# vars-1 Valyl Amino-acyl tRNA Synthetase in Caenorhabditis elegans

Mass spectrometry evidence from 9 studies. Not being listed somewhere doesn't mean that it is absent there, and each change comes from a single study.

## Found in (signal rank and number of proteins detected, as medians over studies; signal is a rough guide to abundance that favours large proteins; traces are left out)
young adult; rank 2000 of 5200 (2 studies, 1900 to 2000)
larva; rank 2000 of 3300 (1 study)
dauer larva; rank 2000 of 3100 (1 study)
whole animal; rank 2800 of 5500 (2 studies, 2400 to 3100)
whole organism; rank 3300 of 5200 (2 studies)

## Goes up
whole adult Caenorhabditis elegans worms fed E. coli HT115; ncl-1 RNAi vs control RNAi at adult day 6: 1.7x (n=5)
whole adult Caenorhabditis elegans worms fed E. coli HT115; ncl-1 RNAi vs control RNAi at adult day 12: 1.8x (n=5)

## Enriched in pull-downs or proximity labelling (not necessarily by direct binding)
antiserum co-immunoprecipitations from lysate of mixed-stage Caenorhabditis elegans worms; Sip1 pull-down vs pre-immune serum control, at 20 °C: quantified only in Sip1 20 °C (n=3)
antiserum co-immunoprecipitations from lysate of mixed-stage Caenorhabditis elegans worms; Hsp16.2 pull-down vs pre-immune serum control, at 20 °C: quantified only in Hsp16.2 20 °C (n=3)